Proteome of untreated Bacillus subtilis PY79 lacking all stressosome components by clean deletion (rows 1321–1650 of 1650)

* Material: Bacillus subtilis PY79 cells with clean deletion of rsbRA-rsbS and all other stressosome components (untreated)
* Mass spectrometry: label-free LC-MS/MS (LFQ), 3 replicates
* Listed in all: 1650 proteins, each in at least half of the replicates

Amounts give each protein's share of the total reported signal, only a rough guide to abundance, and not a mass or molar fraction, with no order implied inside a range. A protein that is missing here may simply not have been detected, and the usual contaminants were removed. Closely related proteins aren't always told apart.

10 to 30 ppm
gene_name	protein
acpS	Holo-[acyl-carrier-protein] synthase
addA	ATP-dependent helicase/nuclease subunit A
addB	ATP-dependent helicase/deoxyribonuclease subunit B
aimA	Glutamate/serine transporter AimA
albA	Antilisterial bacteriocin subtilosin biosynthesis protein AlbA
araR	Arabinose metabolism transcriptional repressor
argG	Argininosuccinate synthase
artM	Arginine transport ATP-binding protein ArtM
artP	Arginine-binding extracellular protein ArtP
bacG	NADPH-dependent reductase BacG
bceA	Bacitracin export ATP-binding protein BceA
bsaA	Glutathione peroxidase homolog BsaA
cah	Cephalosporin-C deacetylase
ccrZ	Cell cycle regulator CcrZ
cdaA	Cyclic di-AMP synthase CdaA
clsA	Major cardiolipin synthase ClsA
coaA	Pantothenate kinase
coaE	Dephospho-CoA kinase
cobB	NAD-dependent protein deacetylase
comP	Sensor histidine kinase ComP
cpaA	Putative Na(+)/H(+) antiporter YjbQ
cssR	Transcriptional regulatory protein CssR
ctaD	Cytochrome c oxidase subunit 1
ctsR	Transcriptional regulator CtsR
cysE	Serine acetyltransferase
cysI	Sulfite reductase [NADPH] hemoprotein beta-component
dabA	Probable inorganic carbon transporter subunit DabA
dctA	C4-dicarboxylate transport protein
dinB	Protein DinB
divIB	Cell division protein DivIB
dnaB	Replicative helicase loading/DNA remodeling protein DnaB
dnaE	DNA polymerase III subunit alpha
dsdA	Probable D-serine dehydratase
ecsB	Protein EcsB
etfA	Electron transfer flavoprotein subunit alpha
exoA	Exodeoxyribonuclease
fadB	Probable enoyl-CoA hydratase
fadH	Probable 2,4-dienoyl-CoA reductase [(2E)-enoyl-CoA-producing]
fadR	Fatty acid metabolism regulator protein
fdhD	Sulfur carrier protein FdhD
flgL	Flagellar hook-associated protein 3
flgM	Negative regulator of flagellin synthesis
flhO	Flagellar hook-basal body complex protein FlhO
flhP	Flagellar hook-basal body complex protein FlhP
fliT	Flagellar protein FliT
fni	Isopentenyl-diphosphate delta-isomerase
fra	Intracellular iron chaperone frataxin
galT	Galactose-1-phosphate uridylyltransferase
gamP	PTS system glucosamine-specific EIICBA component
gamR	HTH-type transcriptional repressor GamR
gcvPA	Probable glycine dehydrogenase (decarboxylating) subunit 1
glcT	PtsGHI operon antiterminator
gmuD	6-phospho-beta-glucosidase GmuD
gmuR	HTH-type transcriptional regulator GmuR
helD	DNA helicase IV
hrcA	Heat-inducible transcription repressor HrcA
ilvA	L-threonine dehydratase biosynthetic IlvA
ilvD	Dihydroxy-acid dehydratase
iolC	5-dehydro-2-deoxygluconokinase
iolG	Inositol 2-dehydrogenase/D-chiro-inositol 3-dehydrogenase
iolH	Protein IolH
iolI	Inosose isomerase
kduI	4-deoxy-L-threo-5-hexosulose-uronate ketol-isomerase
ktrA	Ktr system potassium uptake protein A
liaR	Transcriptional regulatory protein LiaR
licH	Probable 6-phospho-beta-glucosidase
lrpA	HTH-type transcriptional regulator LrpA
lytD	Beta-N-acetylglucosaminidase
lytT	Sensory transduction protein LytT
maeA	NAD-dependent malic enzyme 2
malK	Sensor histidine kinase MalK
menC	o-succinylbenzoate synthase
metE	5-methyltetrahydropteroyltriglutamate--homocysteine methyltransferase
mhqD	Putative hydrolase MhqD
minJ	Cell division topological determinant MinJ
moeB	Molybdopterin-synthase adenylyltransferase
mprF	Phosphatidylglycerol lysyltransferase
mrpG	Na(+)/H(+) antiporter subunit G
msmX	Oligosaccharides import ATP-binding protein MsmX
mtlR	Transcriptional regulator MtlR
murQ	N-acetylmuramic acid 6-phosphate etherase
nagB	Glucosamine-6-phosphate deaminase 1
nin	DNA-entry nuclease inhibitor
nucA	DNA-entry nuclease
ogt	Methylated-DNA--protein-cysteine methyltransferase, constitutive
oppC	Oligopeptide transport system permease protein OppC
opuCA	Glycine betaine/carnitine/choline transport ATP-binding protein OpuCA
panE	2-dehydropantoate 2-reductase
pbpH	Penicillin-binding protein H
pgpH	Cyclic-di-AMP phosphodiesterase PgpH
pksS	Polyketide biosynthesis cytochrome P450 PksS
pnbA	Para-nitrobenzyl esterase
proG	Pyrroline-5-carboxylate reductase 3
pstS	Phosphate-binding protein PstS
purD	Phosphoribosylamine--glycine ligase
purE	N5-carboxyaminoimidazole ribonucleotide mutase
purK	N5-carboxyaminoimidazole ribonucleotide synthase
purQ	Phosphoribosylformylglycinamidine synthase subunit PurQ
pyrAB	Carbamoyl phosphate synthase pyrimidine-specific large chain
pyrP	Uracil permease
qcrA	Menaquinol:cytochrome c reductase iron-sulfur subunit
qcrB	Menaquinol:cytochrome c reductase cytochrome b subunit
queG	Epoxyqueuosine reductase
rapB	Response regulator aspartate phosphatase B
rapC	Regulatory protein RapC
rapG	Regulatory protein RapG
rapJ	Response regulator aspartate phosphatase J
rarA	Replication-associated recombination protein A
resC	Cytochrome c biogenesis protein ResC
rghR	HTH-type transcriptional repressor RghR
ribD	Riboflavin biosynthesis protein RibD
ribE	Riboflavin synthase
ribT	Protein RibT
rnhA	14.7 kDa ribonuclease H-like protein
rocE	Amino-acid permease RocE
rocR	Transcriptional activator RocR
rpmE2	Large ribosomal subunit protein bL31B
rsbQ	Sigma factor SigB regulation protein RsbQ
rsbX	Phosphoserine phosphatase RsbX
rsgI	Anti-sigma-I factor RsgI
rsiW	Anti-sigma-W factor RsiW
rtp	Replication termination protein
sacA	Sucrose-6-phosphate hydrolase
sacP	PTS system sucrose-specific EIIBC component
sacT	SacPA operon antiterminator
sat	Sulfate adenylyltransferase
sbcC	Nuclease SbcCD subunit C
sbcD	Nuclease SbcCD subunit D
sigH	RNA polymerase sigma-H factor
skfC	Sporulation-killing factor biosynthesis protein SkfC
spoIIQ	Stage II sporulation protein Q
spx	Global transcriptional regulator Spx
sspE	Small, acid-soluble spore protein gamma-type
tagA	N-acetylglucosaminyldiphosphoundecaprenol N-acetyl-beta-D-mannosaminyltransferase
tagB	Teichoic acid glycerol-phosphate primase
tcyP	L-cystine uptake protein TcyP
tenA	Aminopyrimidine aminohydrolase
thiG	Thiazole synthase
thiL	Thiamine-monophosphate kinase
thiN	Thiamine pyrophosphokinase
thrZ	Threonine--tRNA ligase 2
tilS	tRNA(Ile)-lysidine synthase
tlpB	Methyl-accepting chemotaxis protein TlpB
tyrA	Prephenate dehydrogenase
tyrS2	Tyrosine--tRNA ligase 2
uvrC	UvrABC system protein C
xerD	Tyrosine recombinase XerD
xylA	Xylose isomerase
yabE	Putative cell wall shaping protein YabE
yacP	Uncharacterized protein YacP
ybfK	Carboxylesterase YbfK
ybzH	Uncharacterized HTH-type transcriptional regulator YbzH
ycbR	Uncharacterized protein YcbR
yceG	Uncharacterized protein YceG
ycgE	Uncharacterized HTH-type transcriptional regulator YcgE
ycgL	Uncharacterized protein YcgL
ycgQ	UPF0703 protein YcgQ
ycgT	Ferredoxin--NADP reductase 1
ydbI	Putative transport protein YdbI
ydbT	UPF0699 transmembrane protein YdbT
yddR	UPF0173 protein YddR
ydeI	Uncharacterized protein YdeI
ydeQ	Uncharacterized NAD(P)H oxidoreductase YdeQ
ydfI	Transcriptional regulatory protein YdfI
ydhK	Uncharacterized protein YdhK
ydjA	Type II restriction enzyme BsuMI component YdjA
ydjG	Uncharacterized protein YdjG
ydjH	UPF0603 protein YdjH
ydjP	AB hydrolase superfamily protein YdjP
yebG	Uncharacterized protein YebG
yezE	Uncharacterized HTH-type transcriptional regulator YezE
yfhB	Uncharacterized isomerase YfhB
yfhM	AB hydrolase superfamily protein YfhM
yfhO	Uncharacterized protein YfhO
yfiR	Uncharacterized HTH-type transcriptional regulator YfiR
yfiT	Putative metal-dependent hydrolase YfiT
yfiV	Uncharacterized HTH-type transcriptional regulator YfiV
yfkJ	Low molecular weight protein-tyrosine-phosphatase YfkJ
ygaC	Nucleoside triphosphate/diphosphate phosphatase
yhfF	Uncharacterized protein YhfF
yhgD	Uncharacterized HTH-type transcriptional regulator YhgD
yhxA	Uncharacterized aminotransferase YhxA
yisK	Oxaloacetate tautomerase YisK
yitS	DegV domain-containing protein YitS
yjbO	Uncharacterized RNA pseudouridine synthase YjbO
yjcD	Putative ATP-dependent DNA helicase YjcD
yjcN	Uncharacterized protein YjcN
yjcS	Uncharacterized protein YjcS
yjdI	Putative Cys-tRNA(Pro)/Cys-tRNA(Cys) deacylase YjdI
yjzH	Uncharacterized protein YjzH
yjzI/yoyH	Uncharacterized protein YjzI
yknZ	Uncharacterized ABC transporter permease YknZ
ykoM	Uncharacterized HTH-type transcriptional regulator YkoM
ykqA	Putative gamma-glutamylcyclotransferase YkqA
ykyA	Uncharacterized lipoprotein YkyA
ylbC	Uncharacterized membrane protein YlbC
ylqG	Uncharacterized protein YlqG
yncB	Endonuclease YncB
yneB	Resolvase homolog YneB
yoaF	Uncharacterized protein YoaF
yoeD	Uncharacterized protein YoeD
yoyC	Uncharacterized protein YoyC
ypeP	Uncharacterized protein YpeP
ypiB	UPF0302 protein YpiB
ypiP	Uncharacterized protein YpiP
yplP	Putative sigma L-dependent transcriptional regulator YplP
yqbC	Uncharacterized protein YqbC
yqgN	Uncharacterized protein YqgN
yqhQ	Uncharacterized protein YqhQ
yqiK	Uncharacterized protein YqiK
yqiR	Putative sigma L-dependent transcriptional regulator YqiR
yqjA	Uncharacterized protein YqjA
yrbC	Probable transcriptional regulatory protein YrbC
yrbE	Uncharacterized oxidoreductase YrbE
yrdA	Uncharacterized protein YrdA
yrpB	Probable nitronate monooxygenase
yrvD	Uncharacterized protein YrvD
yrvJ	Putative N-acetylmuramoyl-L-alanine amidase YrvJ
yshE	UPF0719 transmembrane protein YshE
ysmA	Uncharacterized protein YsmA
ytcD	Uncharacterized HTH-type transcriptional regulator YtcD
ythP	Uncharacterized ABC transporter ATP-binding protein YthP
ytkK	Putative oxidoreductase YtkK
ytlP	RNA 2',3'-cyclic phosphodiesterase
ytlQ	Uncharacterized protein YtlQ
ytoI	Uncharacterized protein YtoI
ytpB	Tetraprenyl-beta-curcumene synthase
ytrA	HTH-type transcriptional repressor YtrA
ytzB	Uncharacterized protein YtzB
yueI	Uncharacterized protein YueI
yugP	Putative membrane protease YugP
yukJ	Uncharacterized protein YukJ
yunD	Uncharacterized metallophosphoesterase YunD
yuxG	Uncharacterized oxidoreductase YuxG
yuxH	Uncharacterized protein YuxH
yuxL	Uncharacterized peptidase YuxL
yuzD	Putative disulfide oxidoreductase YuzD
yvaF	Uncharacterized HTH-type transcriptional regulator YvaF
yvaG	Uncharacterized oxidoreductase YvaG
yvbW	Uncharacterized amino acid permease YvbW
yvcA	Putative lipoprotein YvcA
yvcN	Uncharacterized acetyltransferase YvcN
yvcP	Uncharacterized transcriptional regulatory protein YvcP
yvgK	Uncharacterized protein YvgK
yvrP	Putative efflux system protein YvrP
yvyF	Uncharacterized protein YvyF
yvyI	Putative mannose-6-phosphate isomerase YvyI
ywaC	GTP pyrophosphokinase YwaC
ywfO	Uncharacterized protein YwfO
ywgB	Putative HTH-type transcriptional regulator YwgB
ywhC	Putative zinc metalloprotease YwhC
ywqB	Uncharacterized protein YwqB
ywqD	Tyrosine-protein kinase YwqD
ywqH	Protein YwqH
ywrC	Uncharacterized HTH-type transcriptional regulator YwrC
ywsB	Cell wall-binding protein YwsB
yxbC	Uncharacterized protein YxbC
yxdJ	Transcriptional regulatory protein YxdJ
yxjL	Uncharacterized transcriptional regulatory protein YxjL
yybA	Uncharacterized HTH-type transcriptional regulator YybA
yybR	Uncharacterized HTH-type transcriptional regulator YybR
yycC	Uncharacterized protein YycC
yycI	Two-component system WalR/WalK regulatory protein YycI
yydI	Probable peptide export ATP-binding protein YydI
zosA	Zinc-transporting ATPase

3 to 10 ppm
symbol	description
acsA	Acetyl-coenzyme A synthetase
albC	Putative ABC transporter ATP-binding protein AlbC
cysJ	Sulfite reductase [NADPH] flavoprotein alpha-component
darB	Cyclic di-AMP receptor B
fadN	Probable 3-hydroxyacyl-CoA dehydrogenase
fliH	Probable flagellar assembly protein FliH
galM	Aldose 1-epimerase
glpQ	Glycerophosphodiester phosphodiesterase
gluP	Rhomboid protease GluP
glxK	Glycerate kinase
gntR	Gluconate operon transcriptional repressor
gspA	General stress protein A
gutB	Sorbitol dehydrogenase
iolD	3D-(3,5/4)-trihydroxycyclohexane-1,2-dione hydrolase
kinC	Sporulation kinase C
leuA	2-isopropylmalate synthase
leuB	3-isopropylmalate dehydrogenase
motB	Motility protein B
mta	HTH-type transcriptional activator mta
nfi	Endonuclease V
oxdC	Oxalate decarboxylase OxdC
padC	Phenolic acid decarboxylase PadC
pbpE	Penicillin-binding protein 4*
pchR	HTH-type transcriptional regulator PchR
rapD	Regulatory protein RapD
rbsR	Ribose operon repressor
rfbB	dTDP-glucose 4,6-dehydratase
scpA	Segregation and condensation protein A
skfB	Sporulation killing factor maturation protein SkfB
thrB	Homoserine kinase
xkdG	Putative prophage capsid protein XkdG
ycbL	Uncharacterized transcriptional regulatory protein YcbL
yceB	Uncharacterized protein YceB
yclE	AB hydrolase superfamily protein YclE
ydaB	Putative acyl--CoA ligase YdaB
ydeJ	Uncharacterized lipoprotein YdeJ
ydgJ	Uncharacterized HTH-type transcriptional regulator YdgJ
yeaD	Uncharacterized protein YeaD
yebA	Uncharacterized protein YebA
yhfT	Uncharacterized acyl--CoA ligase YhfT
yisP	Farnesyl diphosphate phosphatase YisP
ylbP	Uncharacterized N-acetyltransferase YlbP
ylxF	FlaA locus 22.9 kDa protein
yojK	Uncharacterized UDP-glucosyltransferase YojK
yozI	Uncharacterized protein YozI
yrzA	Uncharacterized protein YrzA
ytpA	Phospholipase YtpA
ytxE	Uncharacterized protein YtxE
yueF	Putative transport protein YueF
yunF	UPF0759 protein YunF
yvdC	Uncharacterized protein YvdC
yvyC	Uncharacterized protein YvyC
ywcH	Uncharacterized protein YwcH
ywdH	Putative aldehyde dehydrogenase YwdH
ywrB	Uncharacterized transporter YwrB
ywrF	Uncharacterized protein YwrF
ywzH	Uncharacterized membrane protein YwzH
yyaQ	Uncharacterized protein YyaQ
yybG	Uncharacterized protein YybG

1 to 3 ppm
gene_name	name
acoA	Acetoin:2,6-dichlorophenolindophenol oxidoreductase subunit alpha
gsiB	Glucose starvation-inducible protein B
ohrB	Organic hydroperoxide resistance protein OhrB
ydaE	Probable D-lyxose ketol-isomerase
yjbC	Putative acetyltransferase YjbC
yjgC	Probable oxidoreductase YjgC